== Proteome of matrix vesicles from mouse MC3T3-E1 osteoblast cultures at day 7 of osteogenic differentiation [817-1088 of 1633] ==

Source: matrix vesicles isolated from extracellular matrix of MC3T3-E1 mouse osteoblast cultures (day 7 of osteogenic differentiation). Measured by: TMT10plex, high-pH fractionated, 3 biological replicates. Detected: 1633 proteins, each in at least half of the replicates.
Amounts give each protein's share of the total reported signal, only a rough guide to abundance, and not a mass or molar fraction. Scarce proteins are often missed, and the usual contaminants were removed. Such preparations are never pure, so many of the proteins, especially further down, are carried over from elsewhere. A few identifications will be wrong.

Gnpda2 (Glucosamine-6-phosphate deaminase 2) [Q9CRC9]: 73 ppm; Prps2 (Ribose-phosphate pyrophosphokinase 2) [Q9CS42]: 73 ppm; Lamb1 (Laminin subunit beta-1) [P02469]: 73 ppm; Marcksl1 (MARCKS-related protein) [P28667]: 72 ppm; Antxr2 (Anthrax toxin receptor 2) [Q6DFX2]: 72 ppm; Hspa9 (Stress-70 protein, mitochondrial) [P38647]: 72 ppm; Nrdc (Nardilysin) [Q8BHG1]: 72 ppm; Adi1 (Acireductone dioxygenase) [Q99JT9]: 72 ppm; Myo5a (Unconventional myosin-Va) [Q99104]: 72 ppm; Sf3b3 (Splicing factor 3B subunit 3) [Q921M3]: 71 ppm; Ptx3 (Pentraxin-related protein PTX3) [P48759]: 71 ppm; Capn5 (Calpain-5) [O08688]: 71 ppm; Hdlbp (Vigilin) [Q8VDJ3]: 71 ppm; Suclg1 (Succinate--CoA ligase [ADP/GDP-forming] subunit alpha, mitochondrial) [Q9WUM5]: 71 ppm; Gba1 (Lysosomal acid glucosylceramidase) [P17439]: 70 ppm; Sec23a (Protein transport protein Sec23A) [Q01405]: 70 ppm; Gstm5 (Glutathione S-transferase Mu 5) [P48774]: 70 ppm; Csrp2 (Cysteine and glycine-rich protein 2) [P97314]: 70 ppm; Hint1 (Adenosine 5'-monophosphoramidase HINT1) [P70349]: 70 ppm; Ap1b1 (AP-1 complex subunit beta-1) [O35643]: 70 ppm; Nsdhl (Sterol-4-alpha-carboxylate 3-dehydrogenase, decarboxylating) [Q9R1J0]: 69 ppm; Adh5 (Alcohol dehydrogenase class-3) [P28474]: 69 ppm; Atp5f1b (ATP synthase F(1) complex catalytic subunit beta, mitochondrial) [P56480]: 69 ppm; Polr2a (DNA-directed RNA polymerase II subunit RPB1) [P08775]: 69 ppm; Cemip (Cell migration-inducing and hyaluronan-binding protein) [Q8BI06]: 69 ppm.
Cnbp (CCHC-type zinc finger nucleic acid binding protein) [P53996]: 69 ppm; Exoc5 (Exocyst complex component 5) [Q3TPX4]: 69 ppm; Itch (E3 ubiquitin-protein ligase Itchy) [Q8C863]: 69 ppm; S1pr1 (Sphingosine 1-phosphate receptor 1) [O08530]: 68 ppm; Fgfr2 (Fibroblast growth factor receptor 2) [P21803]: 68 ppm; Prep (Prolyl endopeptidase) [Q9QUR6]: 68 ppm; Esyt2 (Extended synaptotagmin-2) [Q3TZZ7]: 68 ppm; Drg2 (Developmentally-regulated GTP-binding protein 2) [Q9QXB9]: 68 ppm; Eif3b (Eukaryotic translation initiation factor 3 subunit B) [Q8JZQ9]: 68 ppm; Igsf3 (Immunoglobulin superfamily member 3) [Q6ZQA6]: 68 ppm; Vta1 (Vacuolar protein sorting-associated protein VTA1 homolog) [Q9CR26]: 68 ppm; Plscr1 (Phospholipid scramblase 1) [Q9JJ00]: 67 ppm; Glo1 (Lactoylglutathione lyase) [Q9CPU0]: 67 ppm; Slc2a1 (Solute carrier family 2, facilitated glucose transporter member 1) [P17809]: 67 ppm; Scrn1 (Secernin-1) [Q9CZC8]: 67 ppm; Atp6v0a1 (V-type proton ATPase 116 kDa subunit a 1) [Q9Z1G4]: 67 ppm; Rigi (Antiviral innate immune response receptor RIG-I) [Q6Q899]: 67 ppm; Gdi1 (Rab GDP dissociation inhibitor alpha) [P50396]: 66 ppm; Hras (GTPase HRas) [Q61411]: 66 ppm; Ass1 (Argininosuccinate synthase) [P16460]: 66 ppm; Adk (Adenosine kinase) [P55264]: 66 ppm; Bloc1s5 (Biogenesis of lysosome-related organelles complex 1 subunit 5) [Q8R015]: 66 ppm; Psmd4 (26S proteasome non-ATPase regulatory subunit 4) [O35226]: 66 ppm; Grb2 (Growth factor receptor-bound protein 2) [Q60631]: 66 ppm; Ifitm3 (Interferon-induced transmembrane protein 3) [Q9CQW9]: 66 ppm.
Col11a1 (Collagen alpha-1(XI) chain) [Q61245]: 66 ppm; Capn1 (Calpain-1 catalytic subunit) [O35350]: 66 ppm; Larp1 (La-related protein 1) [Q6ZQ58]: 66 ppm; Ddx5 (Probable ATP-dependent RNA helicase DDX5) [Q61656]: 65 ppm; Q91V76 (Ester hydrolase C11orf54 homolog): 65 ppm; Ndrg3 (Protein NDRG3) [Q9QYF9]: 65 ppm; Ddah1 (N(G),N(G)-dimethylarginine dimethylaminohydrolase 1) [Q9CWS0]: 65 ppm; Mif (Macrophage migration inhibitory factor) [P34884]: 64 ppm; Tm9sf2 (Transmembrane 9 superfamily member 2) [P58021]: 64 ppm; Pltp (Phospholipid transfer protein) [P55065]: 64 ppm; Mrps15 (Small ribosomal subunit protein uS15m) [Q9DC71]: 64 ppm; Vwa5a (von Willebrand factor A domain-containing protein 5A) [Q99KC8]: 64 ppm; P2rx4 (P2X purinoceptor 4) [Q9JJX6]: 64 ppm; Dnajc5 (DnaJ homolog subfamily C member 5) [P60904]: 63 ppm; Serpinb6 (Serpin B6) [Q60854]: 63 ppm; Cd200 (OX-2 membrane glycoprotein) [O54901]: 63 ppm; Rras (Ras-related protein R-Ras) [P10833]: 63 ppm; Cul3 (Cullin-3) [Q9JLV5]: 63 ppm; Grb10 (Growth factor receptor-bound protein 10) [Q60760]: 63 ppm; Sec23ip (SEC23-interacting protein) [Q6NZC7]: 63 ppm; Cstb (Cystatin-B) [Q62426]: 63 ppm; Pkp1 (Plakophilin-1) [P97350]: 62 ppm; Scarf2 (Scavenger receptor class F member 2) [P59222]: 62 ppm; Sec24c (Sec24-related gene family, member C (S. cerevisiae)) [G3X972]: 62 ppm; Pfn2 (Profilin-2) [Q9JJV2]: 62 ppm.
Btf3 (Transcription factor BTF3) [Q64152]: 62 ppm; Dennd4c (DENN domain-containing protein 4C) [A6H8H2]: 61 ppm; Tmed9 (Transmembrane emp24 domain-containing protein 9) [Q99KF1]: 61 ppm; Eloc (Elongin-C) [P83940]: 61 ppm; Hspa2 (Heat shock-related 70 kDa protein 2) [P17156]: 61 ppm; Cndp2 (Cytosolic non-specific dipeptidase) [Q9D1A2]: 61 ppm; Tnpo1 (Transportin-1) [Q8BFY9]: 61 ppm; Ndrg1 (Protein NDRG1) [Q62433]: 60 ppm; Pacsin3 (Protein kinase C and casein kinase II substrate protein 3) [Q99JB8]: 60 ppm; Tpt1 (Translationally-controlled tumor protein) [P63028]: 60 ppm; Csnk2a1 (Casein kinase II subunit alpha) [Q60737]: 60 ppm; Vti1a (Vesicle transport through interaction with t-SNAREs homolog 1A) [O89116]: 59 ppm; Cope (Coatomer subunit epsilon) [O89079]: 59 ppm; Txnl1 (Thioredoxin-like protein 1) [Q8CDN6]: 59 ppm; Abi1 (Abl interactor 1) [Q8CBW3]: 59 ppm; Lamtor2 (Ragulator complex protein LAMTOR2) [Q9JHS3]: 59 ppm; Ehd4 (EH domain-containing protein 4) [Q9EQP2]: 59 ppm; Dnajb1 (DnaJ homolog subfamily B member 1) [Q9QYJ3]: 58 ppm; Smc3 (Structural maintenance of chromosomes protein 3) [Q9CW03]: 58 ppm; Arf4 (ADP-ribosylation factor 4) [P61750]: 58 ppm; Arl8b (ADP-ribosylation factor-like protein 8B) [Q9CQW2]: 58 ppm; Rab23 (Ras-related protein Rab-23) [P35288]: 58 ppm; Prkcsh (Glucosidase 2 subunit beta) [O08795]: 57 ppm; Tsnax (Translin-associated protein X) [Q9QZE7]: 57 ppm; Xpnpep1 (Xaa-Pro aminopeptidase 1) [Q6P1B1]: 57 ppm.
Cd109 (CD109 antigen) [Q8R422]: 57 ppm; Xpo7 (Exportin-7) [Q9EPK7]: 57 ppm; Chmp2a (Charged multivesicular body protein 2a) [Q9DB34]: 57 ppm; Rps27 (Small ribosomal subunit protein eS27) [Q6ZWU9]: 57 ppm; Rpl22 (Large ribosomal subunit protein eL22) [P67984]: 57 ppm; Gar1 (H/ACA ribonucleoprotein complex subunit 1) [Q9CY66]: 57 ppm; Taldo1 (Transaldolase) [Q93092]: 57 ppm; Rhog (Rho-related GTP-binding protein RhoG) [P84096]: 56 ppm; Commd3 (COMM domain-containing protein 3) [Q63829]: 56 ppm; Slc12a7 (Solute carrier family 12 member 7) [Q9WVL3]: 56 ppm; Pafah1b1 (Platelet-activating factor acetylhydrolase IB subunit beta) [P63005]: 56 ppm; Calhm5 (Calcium homeostasis modulator protein 5) [Q8R100]: 56 ppm; Cul7 (Cullin-7) [Q8VE73]: 55 ppm; Ctsz (Cathepsin Z) [Q9WUU7]: 55 ppm; Copb2 (Coatomer subunit beta') [O55029]: 55 ppm; Zyx (Zyxin) [Q62523]: 55 ppm; Fhl2 (Four and a half LIM domains protein 2) [O70433]: 55 ppm; Pals2 (Protein PALS2) [Q9JLB0]: 55 ppm; Atp6v1e1 (V-type proton ATPase subunit E 1) [P50518]: 55 ppm; Cdh2 (Cadherin-2) [P15116]: 54 ppm; Lmbrd2 (G-protein coupled receptor-associated protein LMBRD2) [Q8C561]: 54 ppm; Vps4b (Vacuolar protein sorting-associated protein 4B) [P46467]: 54 ppm; Ap2s1 (AP-2 complex subunit sigma) [P62743]: 54 ppm; Csnk2a2 (Casein kinase II subunit alpha') [O54833]: 54 ppm; Prpf8 (Pre-mRNA-processing-splicing factor 8) [Q99PV0]: 54 ppm.
Impact (Protein IMPACT) [O55091]: 54 ppm; Hk1 (Hexokinase-1) [P17710]: 53 ppm; Angptl2 (Angiopoietin-related protein 2) [Q9R045]: 53 ppm; Fas (Tumor necrosis factor receptor superfamily member 6) [P25446]: 53 ppm; Ctps1 (CTP synthase 1) [P70698]: 53 ppm; Rhob (Rho-related GTP-binding protein RhoB) [P62746]: 53 ppm; Nme1 (Nucleoside diphosphate kinase A) [P15532]: 53 ppm; Gng7 (Guanine nucleotide-binding protein G(I)/G(S)/G(O) subunit gamma-7) [Q61016]: 53 ppm; Adam17 (Disintegrin and metalloproteinase domain-containing protein 17) [Q9Z0F8]: 53 ppm; Eif3d (Eukaryotic translation initiation factor 3 subunit D) [O70194]: 52 ppm; Gaa (Lysosomal alpha-glucosidase) [P70699]: 52 ppm; Atic (Bifunctional purine biosynthesis protein ATIC) [Q9CWJ9]: 52 ppm; Rad23b (UV excision repair protein RAD23 homolog B) [P54728]: 52 ppm; Mdh1 (Malate dehydrogenase, cytoplasmic) [P14152]: 52 ppm; Arfgef2 (Brefeldin A-inhibited guanine nucleotide-exchange protein 2) [A2A5R2]: 52 ppm; Park7 (Parkinson disease protein 7 homolog) [Q99LX0]: 52 ppm; Ftl1 (Ferritin light chain 1) [P29391]: 52 ppm; Timp1 (Metalloproteinase inhibitor 1) [P12032]: 51 ppm; Abcc1 (Multidrug resistance-associated protein 1) [O35379]: 51 ppm; Apmap (Adipocyte plasma membrane-associated protein) [Q9D7N9]: 51 ppm; Llgl1 (Lethal(2) giant larvae protein homolog 1) [Q80Y17]: 51 ppm; Atl3 (Atlastin-3) [Q91YH5]: 51 ppm; Rtn4 (Reticulon-4) [Q99P72]: 51 ppm; Gcn1 (Stalled ribosome sensor GCN1) [E9PVA8]: 51 ppm; Dip2c (Disco-interacting protein 2 homolog C) [E9PWR4]: 50 ppm.
Dnm1l (Dynamin-1-like protein) [Q8K1M6]: 50 ppm; Hgs (Hepatocyte growth factor-regulated tyrosine kinase substrate) [Q99LI8]: 50 ppm; Cd34 (Hematopoietic progenitor cell antigen CD34) [Q64314]: 50 ppm; Rrm1 (Ribonucleoside-diphosphate reductase large subunit) [P07742]: 50 ppm; Yes1 (Tyrosine-protein kinase Yes) [Q04736]: 50 ppm; Bzw2 (eIF5-mimic protein 1) [Q91VK1]: 50 ppm; Rangap1 (Ran GTPase-activating protein 1) [P46061]: 50 ppm; Tfg (TFG protein) [Q9Z1A1]: 50 ppm; Tkt (Transketolase) [P40142]: 49 ppm; Prdx6 (Peroxiredoxin-6) [O08709]: 49 ppm; Acaca (Acetyl-CoA carboxylase 1) [Q5SWU9]: 49 ppm; Lmna (Prelamin-A/C) [P48678]: 49 ppm; Mpp1 (55 kDa erythrocyte membrane protein) [P70290]: 49 ppm; Fcgrt (IgG receptor FcRn large subunit p51) [Q61559]: 49 ppm; Ilk (Scaffold protein ILK) [O55222]: 48 ppm; Manf (Mesencephalic astrocyte-derived neurotrophic factor) [Q9CXI5]: 48 ppm; Thy1 (Thy-1 membrane glycoprotein) [P01831]: 48 ppm; Ttc7a (Tetratricopeptide repeat protein 7A) [Q8BGB2]: 48 ppm; Ralb (Ras-related protein Ral-B) [Q9JIW9]: 48 ppm; Exoc2 (Exocyst complex component 2) [Q9D4H1]: 48 ppm; Ipo11 (Importin-11) [Q8K2V6]: 48 ppm; Asah1 (Acid ceramidase) [Q9WV54]: 48 ppm; Ctsa (Lysosomal protective protein) [P16675]: 48 ppm; Pgls (6-phosphogluconolactonase) [Q9CQ60]: 48 ppm; Palm (Paralemmin-1) [Q9Z0P4]: 48 ppm.
Thbs3 (Thrombospondin-3) [Q05895]: 48 ppm; Plxna1 (Plexin-A1) [P70206]: 47 ppm; Pon3 (Serum paraoxonase/lactonase 3) [Q62087]: 47 ppm; Pfkm (ATP-dependent 6-phosphofructokinase, muscle type) [P47857]: 47 ppm; Atp6v0a2 (V-type proton ATPase 116 kDa subunit a 2) [P15920]: 47 ppm; Atp1b1 (Sodium/potassium-transporting ATPase subunit beta-1) [P14094]: 47 ppm; Cyb5b (Cytochrome b5 type B) [Q9CQX2]: 47 ppm; Ube2m (NEDD8-conjugating enzyme Ubc12) [P61082]: 47 ppm; Gnpda1 (Glucosamine-6-phosphate deaminase 1) [O88958]: 47 ppm; Lmcd1 (LIM and cysteine-rich domains protein 1) [Q8VEE1]: 47 ppm; Dpysl2 (Dihydropyrimidinase-related protein 2) [O08553]: 47 ppm; Ddx1 (ATP-dependent RNA helicase DDX1) [Q91VR5]: 47 ppm; Acbd3 (Golgi resident protein GCP60) [Q8BMP6]: 47 ppm; Prelp (Prolargin) [Q9JK53]: 47 ppm; Thop1 (Thimet oligopeptidase) [Q8C1A5]: 47 ppm; Rapgef1 (Rap guanine nucleotide exchange factor (GEF) 1) [Q3UHC1]: 46 ppm; Fkbp9 (Peptidyl-prolyl cis-trans isomerase FKBP9) [Q9Z247]: 46 ppm; Vps35l (VPS35 endosomal protein-sorting factor-like) [Q8BWQ6]: 46 ppm; Pcdhgc3 (Protocadherin gamma C3) [Q91XX1]: 46 ppm; Ablim1 (Actin-binding LIM protein 1) [Q8K4G5]: 46 ppm; Cab39 (Calcium-binding protein 39) [Q06138]: 46 ppm; Ykt6 (Synaptobrevin homolog YKT6) [Q9CQW1]: 46 ppm; Tmem87b (Transmembrane protein 87B) [Q8BKU8]: 46 ppm; Twf1 (Twinfilin-1) [Q91YR1]: 46 ppm; Polr2b (DNA-directed RNA polymerase II subunit RPB2) [Q8CFI7]: 46 ppm.
Skp1 (S-phase kinase-associated protein 1) [Q9WTX5]: 46 ppm; Tspan11 (Tetraspanin-11) [Q9D1D1]: 45 ppm; Csde1 (Cold shock domain-containing protein E1) [Q91W50]: 45 ppm; Pgm2 (Phosphopentomutase) [Q7TSV4]: 45 ppm; Itsn1 (Intersectin-1) [Q9Z0R4]: 45 ppm; Ppa1 (Inorganic pyrophosphatase) [Q9D819]: 45 ppm; Nedd4l (E3 ubiquitin-protein ligase NEDD4-like) [Q8CFI0]: 45 ppm; Naalad2 (N-acetylated-alpha-linked acidic dipeptidase 2) [Q9CZR2]: 45 ppm; Arhgap1 (Rho GTPase-activating protein 1) [Q5FWK3]: 45 ppm; Glmp (Glycosylated lysosomal membrane protein) [Q9JHJ3]: 45 ppm; Rab32 (Ras-related protein Rab-32) [Q9CZE3]: 45 ppm; Psmd5 (26S proteasome non-ATPase regulatory subunit 5) [Q8BJY1]: 45 ppm; Daam2 (Disheveled-associated activator of morphogenesis 2) [Q80U19]: 44 ppm; Phex (Phosphate-regulating neutral endopeptidase PHEX) [P70669]: 44 ppm; Pgm1 (Phosphoglucomutase-1) [Q9D0F9]: 44 ppm; Gpr107 (Protein GPR107) [Q8BUV8]: 44 ppm; Ncstn (Nicastrin) [P57716]: 44 ppm; Cpne2 (Copine-2) [P59108]: 44 ppm; Abce1 (ATP-binding cassette sub-family E member 1) [P61222]: 44 ppm; Csk (Tyrosine-protein kinase CSK) [P41241]: 44 ppm; Eif4h (Eukaryotic translation initiation factor 4H) [Q9WUK2]: 44 ppm; Glrx3 (Glutaredoxin-3) [Q9CQM9]: 44 ppm; Serpinf1 (Pigment epithelium-derived factor) [P97298]: 44 ppm; Ckap4 (Cytoskeleton-associated protein 4) [Q8BMK4]: 44 ppm; Nradd (Death domain-containing membrane protein NRADD) [Q8CJ26]: 44 ppm.
Iars1 (Isoleucine--tRNA ligase, cytoplasmic) [Q8BU30]: 43 ppm; Emc8 (ER membrane protein complex subunit 8) [O70378]: 43 ppm; Plcd1 (1-phosphatidylinositol 4,5-bisphosphate phosphodiesterase delta-1) [Q8R3B1]: 43 ppm; Gmppb (Mannose-1-phosphate guanylyltransferase catalytic subunit beta) [Q8BTZ7]: 43 ppm; Arih1 (E3 ubiquitin-protein ligase ARIH1) [Q9Z1K5]: 43 ppm; Atp1b3 (Sodium/potassium-transporting ATPase subunit beta-3) [P97370]: 42 ppm; Pten (Phosphatidylinositol 3,4,5-trisphosphate 3-phosphatase and dual-specificity protein phosphatase PTEN) [O08586]: 42 ppm; Acat1 (Acetyl-CoA acetyltransferase, mitochondrial) [Q8QZT1]: 42 ppm; Slc25a3 (Solute carrier family 25 member 3) [Q8VEM8]: 42 ppm; Bpnt2 (Golgi-resident adenosine 3',5'-bisphosphate 3'-phosphatase) [Q80V26]: 42 ppm; Snx9 (Sorting nexin-9) [Q91VH2]: 42 ppm; Ppp2r5d (Serine/threonine-protein phosphatase 2A 56 kDa regulatory subunit) [Q7TNL5]: 42 ppm; Mrps22 (Small ribosomal subunit protein mS22) [Q9CXW2]: 42 ppm; Ctcf (Transcriptional repressor CTCF) [Q61164]: 42 ppm; Il1rap (Interleukin-1 receptor accessory protein) [Q61730]: 42 ppm; Prmt1 (Protein arginine N-methyltransferase 1) [Q9JIF0]: 42 ppm; Mmp13 (Collagenase 3) [P33435]: 41 ppm; Atg7 (Ubiquitin-like modifier-activating enzyme ATG7) [Q9D906]: 41 ppm; Spcs2 (Signal peptidase complex subunit 2) [Q9CYN2]: 41 ppm; Gpx1 (Glutathione peroxidase 1) [P11352]: 41 ppm; Snap23 (Synaptosomal-associated protein 23) [O09044]: 41 ppm; Tmed2 (Transmembrane emp24 domain-containing protein 2) [Q9R0Q3]: 40 ppm; Ddost (Dolichyl-diphosphooligosaccharide--protein glycosyltransferase 48 kDa subunit) [O54734]: 40 ppm; Ttc39b (Tetratricopeptide repeat protein 39B) [Q8BYY4]: 40 ppm; Mrps9 (Small ribosomal subunit protein uS9m) [Q9D7N3]: 40 ppm.
Polr2h (DNA-directed RNA polymerases I, II, and III subunit RPABC3) [Q923G2]: 40 ppm; Ahnak2 (AHNAK nucleoprotein 2) [A0A7N9VR94]: 40 ppm; Mrpl28 (Large ribosomal subunit protein bL28m) [Q9D1B9]: 40 ppm; Atp6v1c1 (V-type proton ATPase subunit C 1) [Q9Z1G3]: 40 ppm; Myo6 (Unconventional myosin-VI) [Q64331]: 40 ppm; Ogn (Mimecan) [Q62000]: 39 ppm; Psmd14 (26S proteasome non-ATPase regulatory subunit 14) [O35593]: 39 ppm; Snrnp70 (U1 small nuclear ribonucleoprotein 70 kDa) [Q62376]: 39 ppm; Metap2 (Methionine aminopeptidase 2) [O08663]: 39 ppm; Hnrnpa2b1 (Heterogeneous nuclear ribonucleoproteins A2/B1) [O88569]: 39 ppm; Itga9 (Integrin alpha-9) [B8JK39]: 39 ppm; Naglu (Alpha-N-acetylglucosaminidase) [O88325]: 39 ppm; Eif4g2 (Eukaryotic translation initiation factor 4 gamma 2) [Q62448]: 39 ppm; Impdh2 (Inosine-5'-monophosphate dehydrogenase 2) [P24547]: 39 ppm; Cthrc1 (Collagen triple helix repeat-containing protein 1) [Q9D1D6]: 39 ppm; Topbp1 (DNA topoisomerase 2-binding protein 1) [Q6ZQF0]: 39 ppm; Npepl1 (Probable aminopeptidase NPEPL1) [Q6NSR8]: 39 ppm; Nucb2 (Nucleobindin-2) [P81117]: 39 ppm; Tmem30a (Cell cycle control protein 50A) [Q8VEK0]: 39 ppm; Gng10 (Guanine nucleotide-binding protein G(I)/G(S)/G(O) subunit gamma-10) [Q9CXP8]: 39 ppm; Pccb (Propionyl-CoA carboxylase beta chain, mitochondrial) [Q99MN9]: 39 ppm; Csnk1a1 (Casein kinase I isoform alpha) [Q8BK63]: 38 ppm.